# ATP synthase subunit d, mitochondrial (atp5pd), Danio rerio

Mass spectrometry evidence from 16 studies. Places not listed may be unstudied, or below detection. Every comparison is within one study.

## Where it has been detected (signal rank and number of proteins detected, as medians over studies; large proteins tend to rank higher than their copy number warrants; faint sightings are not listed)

* heart — #71 of 1200 (1 study)
* heart atrium — #68 of 830 (1 study)
* medulla oblongata — #67 of 580 (1 study)
* endothelial cells — #130 of 2000 (1 study)
* embryo — #160 of 2700 (2 studies, 120 to 190)
* sperm — #220 of 4700 (1 study)
* eye — #130 of 1700 (2 studies, 91 to 180)
* tectum and habenula — #95 of 720 (1 study)
* telencephalon — #90 of 420 (2 studies, 71 to 110)
* liver — #260 of 3000 (2 studies, 210 to 300)
* testis — #230 of 1100 (1 study)
* PAC2 cells — #630 of 6400 (1 study)

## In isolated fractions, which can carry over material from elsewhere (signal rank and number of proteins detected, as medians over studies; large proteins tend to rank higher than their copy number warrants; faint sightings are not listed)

* skeletal muscle, mitochondria — #79 of 1100 (1 study)
* retina photoreceptors, outer segments — #130 of 1000 (1 study)
* brain, myelin — #92 of 480 (1 study)

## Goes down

* whole eyes of adult zebrafish; bbs1 knockout vs wild type: 1.6x (n=4)

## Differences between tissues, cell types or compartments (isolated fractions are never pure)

* lens of adult wild-type AB zebrafish; lens nucleus vs lens cortex: 1.9x higher (n=3)